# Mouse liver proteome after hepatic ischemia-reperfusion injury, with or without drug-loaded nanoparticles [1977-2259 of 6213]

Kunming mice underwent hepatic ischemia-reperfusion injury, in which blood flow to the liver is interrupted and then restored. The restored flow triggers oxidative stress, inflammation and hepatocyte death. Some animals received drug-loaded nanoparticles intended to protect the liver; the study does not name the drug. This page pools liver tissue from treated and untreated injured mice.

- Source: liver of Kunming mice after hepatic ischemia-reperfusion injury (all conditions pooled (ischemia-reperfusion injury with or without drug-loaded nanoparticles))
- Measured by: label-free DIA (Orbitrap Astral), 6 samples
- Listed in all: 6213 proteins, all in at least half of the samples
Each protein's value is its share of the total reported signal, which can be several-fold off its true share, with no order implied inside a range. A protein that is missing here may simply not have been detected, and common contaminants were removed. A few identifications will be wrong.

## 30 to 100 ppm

| gene | description |
| --- | --- |
| Abca6 | ATP-binding cassette sub-family A member 6 |
| Abcb7 | Iron-sulfur clusters transporter ABCB7, mitochondrial |
| Abcc2 | ATP-binding cassette sub-family C member 2 |
| Abcc6 | ATP-binding cassette sub-family C member 6 |
| Acin1 | Apoptotic chromatin condensation inducer in the nucleus |
| Acnat1 | Acyl-coenzyme A amino acid N-acyltransferase 1 |
| Acot7 | Cytosolic acyl coenzyme A thioester hydrolase |
| Acss3 | Acyl-CoA synthetase short-chain family member 3, mitochondrial |
| Ado | 2-aminoethanethiol dioxygenase |
| Adss1 | Adenylosuccinate synthetase isozyme 1 |
| Adss2 | Adenylosuccinate synthetase isozyme 2 |
| Afdn | Afadin |
| Alg11 | GDP-Man:Man(3)GlcNAc(2)-PP-Dol alpha-1,2-mannosyltransferase |
| Ap1s1 | AP-1 complex subunit sigma-1A |
| Apip | Methylthioribulose-1-phosphate dehydratase |
| Apom | Apolipoprotein M |
| Araf | Serine/threonine-protein kinase A-Raf |
| Arhgdib | Rho GDP-dissociation inhibitor 2 |
| Arl3 | ADP-ribosylation factor-like protein 3 |
| Arl6ip1 | ADP-ribosylation factor-like protein 6-interacting protein 1 |
| Arpc5l | Actin-related protein 2/3 complex subunit 5-like protein |
| Arrb1 | Beta-arrestin-1 |
| Aspscr1 | Tether containing UBX domain for GLUT4 |
| Atp6v1e1 | V-type proton ATPase subunit E 1 |
| Atp6v1f | V-type proton ATPase subunit F |
| Atp6v1h | V-type proton ATPase subunit H |
| Bag1 | BAG family molecular chaperone regulator 1 |
| Bag5 | BAG family molecular chaperone regulator 5 |
| Bin1 | Myc box-dependent-interacting protein 1 |
| Btd | Biotinidase |
| Bub3 | Mitotic checkpoint protein BUB3 |
| C2cd2 | C2 domain-containing protein 2 |
| Cab39 | Calcium-binding protein 39 |
| Casp3 | Caspase-3 |
| Casp6 | Caspase-6 |
| Cast | Calpastatin |
| Ccar1 | Cell division cycle and apoptosis regulator protein 1 |
| Ccdc25 | Coiled-coil domain-containing protein 25 |
| Cd38 | ADP-ribosyl cyclase/cyclic ADP-ribose hydrolase 1 |
| Celf1 | CUGBP Elav-like family member 1 |
| Cfap74 | Cilia- and flagella-associated protein 74 |
| Chmp7 | Charged multivesicular body protein 7 |
| Ciapin1 | Anamorsin |
| Cisd2 | CDGSH iron-sulfur domain-containing protein 2 |
| Ckb | Creatine kinase B-type |
| Clec4f | C-type lectin domain family 4 member F |
| Clic4 | Chloride intracellular channel protein 4 |
| Clptm1 | Putative lipid scramblase CLPTM1 |
| Cmpk2 | UMP-CMP kinase 2, mitochondrial |
| Cnot1 | CCR4-NOT transcription complex subunit 1 |
| Cnpy3 | Protein canopy homolog 3 |
| Colgalt1 | Procollagen galactosyltransferase 1 |
| Copg2 | Coatomer subunit gamma-2 |
| Cops4 | COP9 signalosome complex subunit 4 |
| Cops6 | COP9 signalosome complex subunit 6 |
| Coq4 | Ubiquinone biosynthesis protein COQ4 homolog, mitochondrial |
| Cox17 | Cytochrome c oxidase copper chaperone |
| Cox20 | Cytochrome c oxidase assembly protein COX20, mitochondrial |
| Crkl | Crk-like protein |
| Cryl1 | Lambda-crystallin homolog |
| Csnk2a1 | Casein kinase II subunit alpha |
| Csrp1 | Cysteine and glycine-rich protein 1 |
| Ctbs | Di-N-acetylchitobiase |
| Cul1 | Cullin-1 |
| Cyp20a1 | Cytochrome P450 20A1 |
| Cyp4b1 | Cytochrome P450 4B1 |
| Cyp8b1 | 7-alpha-hydroxycholest-4-en-3-one 12-alpha-hydroxylase |
| Dbnl | Drebrin-like protein |
| Ddrgk1 | DDRGK domain-containing protein 1 |
| Ddt | D-dopachrome decarboxylase |
| Ddx17 | Probable ATP-dependent RNA helicase DDX17 |
| Dera | Deoxyribose-phosphate aldolase |
| Dguok | Deoxyguanosine kinase, mitochondrial |
| Dhrs11 | Dehydrogenase/reductase SDR family member 11 |
| Diaph1 | Protein diaphanous homolog 1 |
| Dlg1 | Disks large homolog 1 |
| Dtd2 | D-aminoacyl-tRNA deacylase 2 |
| Dtx3l | E3 ubiquitin-protein ligase DTX3L |
| Ece1 | Endothelin-converting enzyme 1 |
| Efl1 | Elongation factor-like GTPase 1 |
| Eftud2 | 116 kDa U5 small nuclear ribonucleoprotein component |
| Ei24 | Etoposide-induced protein 2.4 |
| Emc10 | ER membrane protein complex subunit 10 |
| Emc2 | ER membrane protein complex subunit 2 |
| Emc8 | ER membrane protein complex subunit 8 |
| Eml2 | Echinoderm microtubule-associated protein-like 2 |
| Eps15 | Epidermal growth factor receptor substrate 15 |
| Ergic3 | Endoplasmic reticulum-Golgi intermediate compartment protein 3 |
| F10 | Coagulation factor X |
| Farp1 | FERM, ARHGEF and pleckstrin domain-containing protein 1 |
| Fitm2 | Acyl-coenzyme A diphosphatase FITM2 |
| Flad1 | FAD synthase |
| Fndc3a | Fibronectin type-III domain-containing protein 3A |
| Galk2 | N-acetylgalactosamine kinase |
| Gar1 | H/ACA ribonucleoprotein complex subunit 1 |
| Gatm | Glycine amidinotransferase, mitochondrial |
| Gga1 | ADP-ribosylation factor-binding protein GGA1 |
| Gltpd2 | Glycolipid transfer protein domain-containing protein 2 |
| Gnas | Guanine nucleotide-binding protein G(s) subunit alpha isoforms XLas |
| Golga3 | Golgin subfamily A member 3 |
| Golga4 | Golgin subfamily A member 4 |
| Gosr2 | Golgi SNAP receptor complex member 2 |
| Gpaa1 | GPI-anchor transamidase component GPAA1 |
| Gpat3 | Glycerol-3-phosphate acyltransferase 3 |
| Gps1 | COP9 signalosome complex subunit 1 |
| Grb2 | Growth factor receptor-bound protein 2 |
| Grn | Progranulin |
| Gsta2 | Glutathione S-transferase A2 |
| Hdhd5 | Haloacid dehalogenase-like hydrolase domain-containing 5 |
| Hmox1 | Heme oxygenase 1 |
| Hmox2 | Heme oxygenase 2 |
| Hnrnph1 | Heterogeneous nuclear ribonucleoprotein H |
| Hpcal1 | Hippocalcin-like protein 1 |
| Hspa1a | Heat shock 70 kDa protein 1A |
| Hspg2 | Basement membrane-specific heparan sulfate proteoglycan core protein |
| Htatip2 | Protein HTATIP2 |
| Igkv6-17 | Immunoglobulin kappa chain variable 6-17 |
| Ik | Protein Red |
| Ilk | Scaffold protein ILK |
| Impdh2 | Inosine-5'-monophosphate dehydrogenase 2 |
| Itih2 | Inter-alpha-trypsin inhibitor heavy chain H2 |
| Itpr3 | Inositol 1,4,5-trisphosphate-gated calcium channel ITPR3 |
| Jchain | Immunoglobulin J chain |
| Jup | Junction plakoglobin |
| Kdelr1 | ER lumen protein-retaining receptor 1 |
| Kpna3 | Importin subunit alpha-4 |
| Lbr | Delta(14)-sterol reductase LBR |
| Lcat | Phosphatidylcholine-sterol acyltransferase |
| Lhpp | Phospholysine phosphohistidine inorganic pyrophosphate phosphatase |
| Lims1 | LIM and senescent cell antigen-like-containing domain protein 1 |
| Lpgat1 | Acyl-CoA:lysophosphatidylglycerol acyltransferase 1 |
| Lyplal1 | Lysophospholipase-like protein 1 |
| Lzic | Protein LZIC |
| Man2b1 | Lysosomal alpha-mannosidase |
| Map2k1 | Dual specificity mitogen-activated protein kinase kinase 1 |
| Mbnl1 | Muscleblind-like protein 1 |
| Mdp1 | Magnesium-dependent phosphatase 1 |
| Med24 | Mediator of RNA polymerase II transcription subunit 24 |
| Micos13 | MICOS complex subunit MIC13 |
| Mien1 | Migration and invasion enhancer 1 |
| Mmgt1 | ER membrane protein complex subunit 5 |
| Mov10 | Putative helicase MOV-10 |
| Mri1 | Methylthioribose-1-phosphate isomerase |
| Mrpl19 | Large ribosomal subunit protein bL19m |
| Mrpl22 | Large ribosomal subunit protein uL22m |
| Mrpl39 | Large ribosomal subunit protein mL39 |
| Mrpl46 | Large ribosomal subunit protein mL46 |
| Mrpl50 | Large ribosomal subunit protein mL50 |
| Mrps22 | Small ribosomal subunit protein mS22 |
| Mrrf | Ribosome-recycling factor, mitochondrial |
| Mta2 | Metastasis-associated protein MTA2 |
| Mybbp1a | Myb-binding protein 1A |
| Mylk | Myosin light chain kinase, smooth muscle |
| Myo18a | Unconventional myosin-XVIIIa |
| Myo1d | Unconventional myosin-Id |
| Myo1e | Unconventional myosin-Ie |
| Naa50 | N-alpha-acetyltransferase 50 |
| Nap1l4 | Nucleosome assembly protein 1-like 4 |
| Ncln | BOS complex subunit NCLN |
| Nif3l1 | NIF3-like protein 1 |
| Nop10 | H/ACA ribonucleoprotein complex subunit 3 |
| Nudcd2 | NudC domain-containing protein 2 |
| Nudt8 | Mitochondrial coenzyme A diphosphatase NUDT8 |
| Osbpl1a | Oxysterol-binding protein-related protein 1 |
| Oxsm | 3-oxoacyl-[acyl-carrier-protein] synthase, mitochondrial |
| Oxsr1 | Serine/threonine-protein kinase OSR1 |
| P01878 | Ig alpha chain C region |
| P03987 | Ig gamma-3 chain C region |
| Pacsin2 | Protein kinase C and casein kinase substrate in neurons protein 2 |
| Pak2 | Serine/threonine-protein kinase PAK 2 |
| Papss1 | Bifunctional 3'-phosphoadenosine 5'-phosphosulfate synthase 1 |
| Pdk2 | [Pyruvate dehydrogenase (acetyl-transferring)] kinase isozyme 2, mitochondrial |
| Pef1 | Peflin |
| Pex16 | Peroxisomal membrane protein PEX16 |
| Pf4 | Platelet factor 4 |
| Pfdn2 | Prefoldin subunit 2 |
| Pfdn5 | Prefoldin subunit 5 |
| Pgrmc2 | Membrane-associated progesterone receptor component 2 |
| Phf20l1 | PHD finger protein 20-like protein 1 |
| Pi4ka | Phosphatidylinositol 4-kinase alpha |
| Pir | Pirin |
| Pitrm1 | Presequence protease, mitochondrial |
| Plxnb2 | Plexin-B2 |
| Polr2a | DNA-directed RNA polymerase II subunit RPB1 |
| Ppat | Amidophosphoribosyltransferase |
| Ppp1cb | Serine/threonine-protein phosphatase PP1-beta catalytic subunit |
| Ppp5c | Serine/threonine-protein phosphatase 5 |
| Ppp6r3 | Serine/threonine-protein phosphatase 6 regulatory subunit 3 |
| Prkar1a | cAMP-dependent protein kinase type I-alpha regulatory subunit |
| Prkca | Protein kinase C alpha type |
| Prpf40a | Pre-mRNA-processing factor 40 homolog A |
| Prpf8 | Pre-mRNA-processing-splicing factor 8 |
| Psip1 | PC4 and SFRS1-interacting protein |
| Ptgr1 | Prostaglandin reductase 1 |
| Pym1 | Partner of Y14 and mago |
| Rab5b | Ras-related protein Rab-5B |
| Raly | RNA-binding protein Raly |
| Rap2c | Ras-related protein Rap-2c |
| Rbm25 | RNA-binding protein 25 |
| Rbm26 | RNA-binding protein 26 |
| Rdh14 | Retinol dehydrogenase 14 |
| Rexo2 | Oligoribonuclease, mitochondrial |
| Rigi | Antiviral innate immune response receptor RIG-I |
| Rnaset2a/Rnaset2b | Ribonuclease T2-A |
| Rnps1 | RNA-binding protein with serine-rich domain 1 |
| Rpia | Ribose-5-phosphate isomerase |
| Rtn4ip1 | NAD(P)H oxidoreductase RTN4IP1, mitochondrial |
| Ruvbl2 | RuvB-like 2 |
| Sae1 | SUMO-activating enzyme subunit 1 |
| Sap18 | Histone deacetylase complex subunit SAP18 |
| Sco1 | Protein SCO1 homolog, mitochondrial |
| Scrn3 | Secernin-3 |
| Sdc1 | Syndecan-1 |
| Sdc4 | Syndecan-4 |
| Sdhd | Succinate dehydrogenase [ubiquinone] cytochrome b small subunit, mitochondrial |
| Sec23b | Protein transport protein Sec23B |
| Selenoo | Protein adenylyltransferase SelO, mitochondrial |
| Selenot | Thioredoxin reductase-like selenoprotein T |
| Sephs1 | Selenide, water dikinase 1 |
| Serpina10 | Protein Z-dependent protease inhibitor |
| Serpina1d | Alpha-1-antitrypsin 1-4 |
| Setd3 | Actin-histidine N-methyltransferase |
| Sf3a1 | Splicing factor 3A subunit 1 |
| Sf3b5 | Splicing factor 3B subunit 5 |
| Sfxn2 | Sideroflexin-2 |
| Sgk2 | Serine/threonine-protein kinase Sgk2 |
| Sigmar1 | Sigma non-opioid intracellular receptor 1 |
| Skic2 | Superkiller complex protein 2 |
| Slc22a1 | Solute carrier family 22 member 1 |
| Slc33a1 | Acetyl-coenzyme A transporter 1 |
| Slc39a14 | Metal cation symporter ZIP14 |
| Slc4a4 | Electrogenic sodium bicarbonate cotransporter 1 |
| Snrpa1 | U2 small nuclear ribonucleoprotein A' |
| Snrpc | U1 small nuclear ribonucleoprotein C |
| Snrpd1 | Small nuclear ribonucleoprotein Sm D1 |
| Sntb1 | Beta-1-syntrophin |
| Snx6 | Sorting nexin-6 |
| Spryd4 | SPRY domain-containing protein 4 |
| Srp9 | Signal recognition particle 9 kDa protein |
| Srpk2 | SRSF protein kinase 2 |
| Srr | Serine racemase |
| Srrm2 | Serine/arginine repetitive matrix protein 2 |
| Stard5 | StAR-related lipid transfer protein 5 |
| Steap3 | Metalloreductase STEAP3 |
| Stk24 | Serine/threonine-protein kinase 24 |
| Sugt1 | Protein SGT1 homolog |
| Supv3l1 | ATP-dependent RNA helicase SUPV3L1, mitochondrial |
| Taco1 | Translational activator of cytochrome c oxidase 1 |
| Tbc1d15 | TBC1 domain family member 15 |
| Tbcb | Tubulin-folding cofactor B |
| Tex264 | Testis-expressed protein 264 homolog |
| Tgoln1 | Trans-Golgi network integral membrane protein 1 |
| Thbs1 | Thrombospondin-1 |
| Thtpa | Thiamine-triphosphatase |
| Tial1 | Nucleolysin TIAR |
| Tjp3 | Tight junction protein ZO-3 |
| Tm7sf2 | Delta(14)-sterol reductase TM7SF2 |
| Tmem11 | Transmembrane protein 11, mitochondrial |
| Tmem254 | Transmembrane protein 254 |
| Tmem38b | Trimeric intracellular cation channel type B |
| Tmx2 | Thioredoxin-related transmembrane protein 2 |
| Tollip | Toll-interacting protein |
| Top1 | DNA topoisomerase 1 |
| Top2b | DNA topoisomerase 2-beta |
| Tsfm | Elongation factor Ts, mitochondrial |
| Txnrd2 | Thioredoxin reductase 2, mitochondrial |
| Tyw1 | S-adenosyl-L-methionine-dependent tRNA 4-demethylwyosine synthase TYW1 |
| Uba2 | SUMO-activating enzyme subunit 2 |
| Ube2g2 | Ubiquitin-conjugating enzyme E2 G2 |
| Ube3a | Ubiquitin-protein ligase E3A |
| Ube4a | Ubiquitin conjugation factor E4 A |
| Ubl5 | Ubiquitin-like protein 5 |
| Ufd1 | Ubiquitin recognition factor in ER-associated degradation protein 1 |
| Usp15 | Ubiquitin carboxyl-terminal hydrolase 15 |
| Vps26b | Vacuolar protein sorting-associated protein 26B |
| Vps4b | Vacuolar protein sorting-associated protein 4B |
| Wasf2 | Actin-binding protein WASF2 |
| Xpnpep1 | Xaa-Pro aminopeptidase 1 |
| Xpnpep3 | Xaa-Pro aminopeptidase 3 |
| Xpo1 | Exportin-1 |
| Xpo7 | Exportin-7 |
| Ykt6 | Synaptobrevin homolog YKT6 |
| Ythdf3 | YTH domain-containing family protein 3 |